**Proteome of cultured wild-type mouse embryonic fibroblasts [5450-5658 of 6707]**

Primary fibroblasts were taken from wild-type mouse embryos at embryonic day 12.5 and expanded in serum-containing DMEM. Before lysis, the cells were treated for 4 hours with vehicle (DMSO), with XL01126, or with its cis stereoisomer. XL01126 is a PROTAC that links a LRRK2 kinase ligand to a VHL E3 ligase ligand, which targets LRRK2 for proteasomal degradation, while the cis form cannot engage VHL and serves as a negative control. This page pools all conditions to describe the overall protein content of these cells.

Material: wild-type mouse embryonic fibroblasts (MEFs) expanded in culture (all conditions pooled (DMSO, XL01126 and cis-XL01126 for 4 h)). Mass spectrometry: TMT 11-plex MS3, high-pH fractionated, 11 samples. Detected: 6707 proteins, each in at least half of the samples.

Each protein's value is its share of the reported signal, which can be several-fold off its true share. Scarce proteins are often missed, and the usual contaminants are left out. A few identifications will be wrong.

Zdhhc13 (Palmitoyltransferase ZDHHC13) [Q9CWU2]: 6.8 ppm; Cbx4 (E3 SUMO-protein ligase CBX4) [O55187]: 6.8 ppm; Mrpl28 (Large ribosomal subunit protein bL28m) [Q9D1B9]: 6.8 ppm; Vamp4 (Vesicle-associated membrane protein 4) [O70480]: 6.8 ppm; Coro1a (Coronin-1A) [O89053]: 6.7 ppm; Agap3 (Arf-GAP with GTPase, ANK repeat and PH domain-containing protein 3) [Q8VHH5]: 6.7 ppm; Sec14l1 (SEC14-like protein 1) [A8Y5H7]: 6.7 ppm; Dpm3 (Dolichol-phosphate mannosyltransferase subunit 3) [Q9D1Q4]: 6.7 ppm; Nectin1 (Nectin-1) [Q9JKF6]: 6.7 ppm; Rrp15 (RRP15-like protein) [Q9CYX7]: 6.7 ppm; Pir (Pirin) [Q9D711]: 6.7 ppm; Fam171a2 (Protein FAM171A2) [A2A699]: 6.7 ppm; Def6 (Differentially expressed in FDCP 6) [Q8C2K1]: 6.7 ppm; Rc3h2 (Roquin-2) [P0C090]: 6.7 ppm; Myorg (Myogenesis-regulating glycosidase) [Q69ZQ1]: 6.7 ppm; Tmem186 (Transmembrane protein 186) [Q9CR76]: 6.7 ppm; Nudt4/Nudt11/Nudt10 (Diphosphoinositol polyphosphate phosphohydrolase 2) [Q8R2U6]: 6.7 ppm; Usp46/Usp12 (Ubiquitin carboxyl-terminal hydrolase 46) [P62069]: 6.7 ppm; Meox1 (Homeobox protein MOX-1) [P32442]: 6.7 ppm; Cbx8 (Chromobox protein homolog 8) [Q9QXV1]: 6.7 ppm; Nt5e (5'-nucleotidase) [Q61503]: 6.7 ppm; Nr2c2 (Nuclear receptor subfamily 2 group C member 2) [P49117]: 6.7 ppm; Mtg1 (Mitochondrial ribosome-associated GTPase 1) [Q8R2R6]: 6.7 ppm; Bicc1 (Protein bicaudal C homolog 1) [Q99MQ1]: 6.7 ppm; Trim41 (E3 ubiquitin-protein ligase TRIM41) [Q5NCC3]: 6.7 ppm; Mllt10 (Protein AF-10) [O54826]: 6.6 ppm; Chlsn (Cholesin) [Q9CXL3]: 6.6 ppm; Dgat1 (Diacylglycerol O-acyltransferase 1) [Q9Z2A7]: 6.6 ppm.
Ppp1r35 (Protein phosphatase 1 regulatory subunit 35) [Q9D8C8]: 6.6 ppm; Sh3bp2 (SH3 domain-binding protein 2) [Q06649]: 6.6 ppm; Mecom (Histone-lysine N-methyltransferase MECOM) [P14404]: 6.6 ppm; Rgp1 (RAB6A-GEF complex partner protein 2) [Q8BHT7]: 6.6 ppm; Mrpl18 (Large ribosomal subunit protein uL18m) [Q9CQL5]: 6.6 ppm; Sbf2 (Myotubularin-related protein 13) [E9PXF8]: 6.6 ppm; Mon1b (Vacuolar fusion protein MON1 homolog B) [Q8BMQ8]: 6.6 ppm; Manba (Beta-mannosidase) [Q8K2I4]: 6.6 ppm; Ammecr1l (AMMECR1-like protein) [Q8JZZ6]: 6.6 ppm; Xiap (E3 ubiquitin-protein ligase XIAP) [Q60989]: 6.6 ppm; Apba3 (Amyloid-beta A4 precursor protein-binding family A member 3) [O88888]: 6.6 ppm; Phf12 (PHD finger protein 12) [Q5SPL2]: 6.6 ppm; Mdfic (MyoD family inhibitor domain-containing protein) [Q8BX65]: 6.6 ppm; Lpin3 (Phosphatidate phosphatase LPIN3) [Q99PI4]: 6.6 ppm; Cep250 (Centrosome-associated protein CEP250) [Q60952]: 6.6 ppm; Cyb5r4 (Cytochrome b5 reductase 4) [Q3TDX8]: 6.6 ppm; Atr (Serine/threonine-protein kinase ATR) [Q9JKK8]: 6.6 ppm; Custos (Protein CUSTOS) [Q3UY34]: 6.6 ppm; Dmac2l (ATP synthase subunit s, mitochondrial) [Q9CRA7]: 6.6 ppm; Kmt2a (Histone-lysine N-methyltransferase 2A) [P55200]: 6.6 ppm; Rgs19 (Regulator of G-protein signaling 19) [Q9CX84]: 6.6 ppm; Gab2 (GRB2-associated-binding protein 2) [Q9Z1S8]: 6.6 ppm; Rpf1 (Ribosome production factor 1) [Q7TND5]: 6.6 ppm; Tspyl1 (Testis-specific Y-encoded-like protein 1) [O88852]: 6.6 ppm; Tgfbr2 (TGF-beta receptor type-2) [Q62312]: 6.6 ppm; Nxt1/Nxt2 (NTF2-related export protein 1) [Q9QZV9]: 6.6 ppm; Tbp/Tbpl2 (TATA-box-binding protein) [P29037]: 6.6 ppm; Rbm45 (RNA-binding protein 45) [Q8BHN5]: 6.6 ppm.
Itprip (Inositol 1,4,5-trisphosphate receptor-interacting protein) [Q3TNL8]: 6.5 ppm; Sirt5 (NAD-dependent protein deacylase sirtuin-5, mitochondrial) [Q8K2C6]: 6.5 ppm; Tbc1d2b (TBC1 domain family member 2B) [Q3U0J8]: 6.5 ppm; Pold2 (DNA polymerase delta subunit 2) [O35654]: 6.5 ppm; Exoc6 (Exocyst complex component 6) [Q8R313]: 6.5 ppm; Nkiras2 (NF-kappa-B inhibitor-interacting Ras-like protein 2) [Q9CR56]: 6.5 ppm; Kri1 (Protein KRI1 homolog) [Q8VDQ9]: 6.5 ppm; Lrp1b (Low-density lipoprotein receptor-related protein 1B) [Q9JI18]: 6.5 ppm; Ttf1 (Transcription termination factor 1) [Q62187]: 6.5 ppm; Pld2 (Phospholipase D2) [P97813]: 6.5 ppm; Q8VE95 (UPF0598 protein C8orf82 homolog): 6.5 ppm; Hebp1 (Heme-binding protein 1) [Q9R257]: 6.5 ppm; Brd1 (Bromodomain-containing protein 1) [G5E8P1]: 6.5 ppm; Acp6 (Lysophosphatidic acid phosphatase type 6) [Q8BP40]: 6.5 ppm; Cox20 (Cytochrome c oxidase assembly protein COX20, mitochondrial) [Q9D7J4]: 6.5 ppm; Srd5a3 (Polyprenal reductase) [Q9WUP4]: 6.5 ppm; Mtss1 (Protein MTSS 1) [Q8R1S4]: 6.5 ppm; Mcub (Calcium uniporter regulatory subunit MCUb, mitochondrial) [Q810S1]: 6.5 ppm; Rhoc (Rho-related GTP-binding protein RhoC) [Q62159]: 6.5 ppm; Bmal1 (Basic helix-loop-helix ARNT-like protein 1) [Q9WTL8]: 6.5 ppm; Tbc1d25 (TBC1 domain family member 25) [A1A5B6]: 6.4 ppm; Fyn (Tyrosine-protein kinase Fyn) [P39688]: 6.4 ppm; Med27 (Mediator of RNA polymerase II transcription subunit 27) [Q9DB40]: 6.4 ppm; Rhod (Rho-related GTP-binding protein RhoD) [P97348]: 6.4 ppm; Adck5 (Uncharacterized aarF domain-containing protein kinase 5) [Q80V03]: 6.4 ppm; Mitd1 (MIT domain-containing protein 1) [Q8VDV8]: 6.4 ppm; Pde1a (Dual specificity calcium/calmodulin-dependent 3',5'-cyclic nucleotide phosphodiesterase 1A) [Q61481]: 6.4 ppm; Msantd2 (Myb/SANT-like DNA-binding domain-containing protein 2) [Q6NZR2]: 6.4 ppm.
B4galt1 (Beta-1,4-galactosyltransferase 1) [P15535]: 6.4 ppm; Pphln1 (Periphilin-1) [Q8K2H1]: 6.4 ppm; Bloc1s6 (Biogenesis of lysosome-related organelles complex 1 subunit 6) [Q9R0C0]: 6.4 ppm; Rnf10 (E3 ubiquitin-protein ligase RNF10) [Q3UIW5]: 6.4 ppm; Glmp (Glycosylated lysosomal membrane protein) [Q9JHJ3]: 6.3 ppm; Steap3 (Metalloreductase STEAP3) [Q8CI59]: 6.3 ppm; Ube2j2 (Ubiquitin-conjugating enzyme E2 J2) [Q6P073]: 6.3 ppm; Shprh (E3 ubiquitin-protein ligase SHPRH) [Q7TPQ3]: 6.3 ppm; Asf1b (Histone chaperone ASF1B) [Q9DAP7]: 6.3 ppm; Ttc21b (Tetratricopeptide repeat protein 21B) [Q0HA38]: 6.3 ppm; Extl2 (Exostosin-like 2) [Q9ES89]: 6.3 ppm; Hps3 (BLOC-2 complex member HPS3) [Q91VB4]: 6.3 ppm; Gnptab (N-acetylglucosamine-1-phosphotransferase subunits alpha/beta) [Q69ZN6]: 6.3 ppm; R3hcc1l (Coiled-coil domain-containing protein R3HCC1L) [Q8BJM3]: 6.3 ppm; Tulp4 (Tubby-related protein 4) [Q9JIL5]: 6.3 ppm; Hira (Protein HIRA) [Q61666]: 6.3 ppm; Rnf41 (E3 ubiquitin-protein ligase NRDP1) [Q8BH75]: 6.3 ppm; Tsr3 (18S rRNA aminocarboxypropyltransferase) [Q5HZH2]: 6.3 ppm; Traf3 (TNF receptor-associated factor 3) [Q60803]: 6.3 ppm; Vamp8 (Vesicle-associated membrane protein 8) [O70404]: 6.3 ppm; Fbh1 (F-box DNA helicase 1) [Q8K2I9]: 6.3 ppm; Sesn2 (Sestrin-2) [P58043]: 6.3 ppm; Ctnnd2 (Catenin delta-2) [O35927]: 6.3 ppm; Slc27a3 (Long-chain fatty acid transport protein 3) [O88561]: 6.3 ppm; Fam110c (Protein FAM110C) [Q8VE94]: 6.3 ppm; Gtf3a (Transcription factor IIIA) [Q8VHT7]: 6.3 ppm; Dpy19l1 (Protein C-mannosyl-transferase DPY19L1) [A6X919]: 6.2 ppm; Nf2 (Merlin) [P46662]: 6.2 ppm.
Pstpip2 (Proline-serine-threonine phosphatase-interacting protein 2) [Q99M15]: 6.2 ppm; Rft1 (Man(5)GlcNAc(2)-PP-dolichol translocation protein RFT1) [Q8C3B8]: 6.2 ppm; Fam3a/Fam3d (Protein FAM3A) [Q9D8T0]: 6.2 ppm; Coil (Coilin) [Q5SU73]: 6.2 ppm; Rbl2 (Retinoblastoma-like protein 2) [Q64700]: 6.2 ppm; Ptcd1 (Pentatricopeptide repeat-containing protein 1, mitochondrial) [Q8C2E4]: 6.2 ppm; Bmi1 (Polycomb complex protein BMI-1) [P25916]: 6.2 ppm; Dctpp1 (dCTP pyrophosphatase 1) [Q9QY93]: 6.2 ppm; Arl6ip6 (ADP-ribosylation factor-like protein 6-interacting protein 6) [Q8BH07]: 6.2 ppm; Mttp (Microsomal triglyceride transfer protein large subunit) [O08601]: 6.2 ppm; Tmco6 (Transmembrane and coiled-coil domain-containing protein 6) [Q8BQX5]: 6.2 ppm; Spen (Msx2-interacting protein) [Q62504]: 6.2 ppm; Polr1f (DNA-directed RNA polymerase I subunit RPA43) [Q78WZ7]: 6.2 ppm; Mustn1 (Musculoskeletal embryonic nuclear protein 1) [Q99JI1]: 6.2 ppm; Dnajc16 (DnaJ homolog subfamily C member 16) [Q80TN4]: 6.2 ppm; Prrx2 (Paired mesoderm homeobox protein 2) [Q06348]: 6.2 ppm; Nacad (NAC-alpha domain-containing protein 1) [Q5SWP3]: 6.2 ppm; Fzd8 (Frizzled-8) [Q61091]: 6.2 ppm; Ica1 (Islet cell autoantigen 1) [P97411]: 6.2 ppm; Iba57 (Iron-sulfur cluster assembly factor IBA57, mitochondrial) [Q8CAK1]: 6.2 ppm; Zscan21 (Zinc finger and SCAN domain-containing protein 21) [Q07231]: 6.2 ppm; Pomt1 (Protein O-mannosyl-transferase 1) [Q8R2R1]: 6.1 ppm; Def8 (Differentially expressed in FDCP 8) [Q99J78]: 6.1 ppm; Dgcr8 (Microprocessor complex subunit DGCR8) [Q9EQM6]: 6.1 ppm; Phospho2 (Pyridoxal phosphate phosphatase PHOSPHO2) [Q9D9M5]: 6.1 ppm; Yju2 (Splicing factor YJU2) [Q9D6J3]: 6.1 ppm; Shroom2 (Protein Shroom2) [A2ALU4]: 6.1 ppm; Miga2 (Mitoguardin 2) [Q8BK03]: 6.1 ppm.
Otub2 (Ubiquitin thioesterase OTUB2) [Q9CQX0]: 6.1 ppm; Nrm (Nurim) [Q8VC65]: 6.1 ppm; Wwp1 (NEDD4-like E3 ubiquitin-protein ligase WWP1) [Q8BZZ3]: 6.1 ppm; Cdk16 (Cyclin-dependent kinase 16) [Q04735]: 6.1 ppm; Prmt9 (Protein arginine N-methyltransferase 9) [Q3U3W5]: 6.1 ppm; Nrbf2 (Nuclear receptor-binding factor 2) [Q8VCQ3]: 6.1 ppm; Plxna3 (Plexin-A3) [P70208]: 6 ppm; Gatb (Glutamyl-tRNA(Gln) amidotransferase subunit B, mitochondrial) [Q99JT1]: 6 ppm; Oplah (5-oxoprolinase) [Q8K010]: 6 ppm; R3hdm2 (R3H domain-containing protein 2) [Q80TM6]: 6 ppm; Prkar1b (cAMP-dependent protein kinase type I-beta regulatory subunit) [P12849]: 6 ppm; Snx21 (Sorting nexin-21) [Q3UR97]: 6 ppm; Ppp1r13b (Apoptosis-stimulating of p53 protein 1) [Q62415]: 6 ppm; Pip5k1c (Phosphatidylinositol 4-phosphate 5-kinase type-1 gamma) [O70161]: 6 ppm; Ano8 (Anoctamin-8) [Q6PB70]: 6 ppm; Haghl (Hydroxyacylglutathione hydrolase-like protein) [Q9DB32]: 6 ppm; Smg5 (Nonsense-mediated mRNA decay factor SMG5) [Q6ZPY2]: 6 ppm; Ift172 (Intraflagellar transport protein 172 homolog) [Q6VH22]: 6 ppm; Cdca8 (Borealin) [Q8BHX3]: 6 ppm; Daxx (Death domain-associated protein 6) [O35613]: 6 ppm; Mapkapk5 (MAP kinase-activated protein kinase 5) [O54992]: 5.9 ppm; Cep85 (Centrosomal protein of 85 kDa) [Q8BMK0]: 5.9 ppm; Wtip (Wilms tumor protein 1-interacting protein) [Q7TQJ8]: 5.9 ppm; Gtf2h3 (General transcription factor IIH subunit 3) [Q8VD76]: 5.9 ppm; Pi4k2b (Phosphatidylinositol 4-kinase type 2-beta) [Q8CBQ5]: 5.9 ppm; Snx24 (Sorting nexin-24) [Q9CRB0]: 5.9 ppm; Cldnd1 (Claudin domain-containing protein 1) [Q9CQX5]: 5.9 ppm; Prkd1 (Serine/threonine-protein kinase D1) [Q62101]: 5.9 ppm.
Zcchc24 (Zinc finger CCHC domain-containing protein 24) [B2RVL6]: 5.9 ppm; Pgap1 (GPI inositol-deacylase) [Q3UUQ7]: 5.9 ppm; Fem1b (Protein fem-1 homolog B) [Q9Z2G0]: 5.9 ppm; Lpcat1 (Lysophosphatidylcholine acyltransferase 1) [Q3TFD2]: 5.9 ppm; Impg2 (Interphotoreceptor matrix proteoglycan 2) [Q80XH2]: 5.9 ppm; Dtd1 (D-aminoacyl-tRNA deacylase 1) [Q9DD18]: 5.9 ppm; Rbm33 (RNA-binding protein 33) [Q9CXK9]: 5.9 ppm; Sh3bp5l (SH3 domain-binding protein 5-like) [Q99LH9]: 5.9 ppm; Tubgcp6 (Gamma-tubulin complex component 6) [G5E8P0]: 5.9 ppm; Itpripl2 (Inositol 1,4,5-trisphosphate receptor-interacting protein-like 2) [Q3UV16]: 5.9 ppm; Znf22 (Zinc finger protein 22) [Q9ERU3]: 5.8 ppm; Gxylt1 (Glucoside xylosyltransferase 1) [Q3UHH8]: 5.8 ppm; Thbd (Thrombomodulin) [P15306]: 5.8 ppm; Kctd9 (BTB/POZ domain-containing protein KCTD9) [Q80UN1]: 5.8 ppm; Vangl2 (Vang-like protein 2) [Q91ZD4]: 5.8 ppm; Klhdc2 (Kelch domain-containing protein 2) [Q4G5Y1]: 5.8 ppm; Ubn2 (Ubinuclein-2) [Q80WC1]: 5.8 ppm; Utp23 (rRNA-processing protein UTP23 homolog) [Q9CX11]: 5.8 ppm; Ak6 (Adenylate kinase isoenzyme 6) [Q8VCP8]: 5.8 ppm; Arl2bp (ADP-ribosylation factor-like protein 2-binding protein) [Q9D385]: 5.8 ppm; Ska1 (SKA complex subunit 1) [Q9CPV1]: 5.8 ppm; Rsl24d1 (Probable ribosome biogenesis protein RLP24) [Q99L28]: 5.8 ppm; Cmc2 (COX assembly mitochondrial protein 2 homolog) [Q8K199]: 5.8 ppm; Phlda1 (Pleckstrin homology-like domain family A member 1) [Q62392]: 5.7 ppm; Q8BGC1 (UPF0489 protein C5orf22 homolog): 5.7 ppm; Ephb4 (Ephrin type-B receptor 4) [P54761]: 5.7 ppm; Nfia (Nuclear factor 1 A-type) [Q02780]: 5.7 ppm; Fmnl2 (Formin-like protein 2) [A2APV2]: 5.7 ppm.
Ccna2 (Cyclin-A2) [P51943]: 5.7 ppm; Nfatc1 (Nuclear factor of activated T-cells, cytoplasmic 1) [O88942]: 5.7 ppm; Axin1 (Axin-1) [O35625]: 5.7 ppm; Klhdc8a (Kelch domain-containing protein 8A) [Q91XA8]: 5.7 ppm; Magee1 (Melanoma-associated antigen E1) [Q6PCZ4]: 5.7 ppm; Q8R3Y5 (Uncharacterized protein C19orf47 homolog): 5.7 ppm; Mafk (Transcription factor MafK) [Q61827]: 5.7 ppm; Slc2a6 (Solute carrier family 2, facilitated glucose transporter member 6) [Q3UDF0]: 5.7 ppm; Tmem63b (Mechanosensitive cation channel TMEM63B) [Q3TWI9]: 5.7 ppm; Nynrin (Protein NYNRIN) [Q5DTZ0]: 5.7 ppm; Meak7 (MTOR-associated protein MEAK7) [Q8K0P3]: 5.7 ppm; Mapk7 (Mitogen-activated protein kinase 7) [Q9WVS8]: 5.7 ppm; Imp3 (U3 small nucleolar ribonucleoprotein protein IMP3) [Q921Y2]: 5.6 ppm.